## IL20RB (Interleukin 20 receptor subunit beta) in Equus caballus

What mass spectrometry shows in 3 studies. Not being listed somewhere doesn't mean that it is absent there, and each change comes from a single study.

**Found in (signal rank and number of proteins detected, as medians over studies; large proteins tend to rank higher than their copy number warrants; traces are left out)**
left ventricle — no. 1800 of 2700 (1 study)
right atrium — no. 1900 of 3000 (1 study)
left atrium — no. 1900 of 3100 (1 study)
myofibroblasts — no. 2000 of 3200 (1 study)
superficial digital flexor tendon — no. 2900 of 4600 (1 study)
common digital extensor tendon — no. 2700 of 3800 (1 study)